== SLC2A1 Solute carrier family 2, facilitated glucose transporter member 1, Macaca mulatta ==

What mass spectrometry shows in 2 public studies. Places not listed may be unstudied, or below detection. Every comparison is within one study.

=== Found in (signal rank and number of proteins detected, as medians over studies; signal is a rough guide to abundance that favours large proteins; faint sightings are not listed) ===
primary visual cortex: no. 370 of 1200 (1 study)
entorhinal cortex: no. 570 of 1300 (1 study)

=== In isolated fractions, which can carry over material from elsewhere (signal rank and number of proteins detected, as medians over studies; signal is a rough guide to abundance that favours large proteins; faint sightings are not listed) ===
lens nucleus, water-insoluble fraction: no. 32 of 270 (1 study)

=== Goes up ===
lens nucleus of female rhesus macaques | water-insoluble vs water-soluble fraction, young | quantified only in young insoluble (n=4)
lens nucleus of female rhesus macaques | water-insoluble vs water-soluble fraction, old | quantified only in old insoluble (n=4)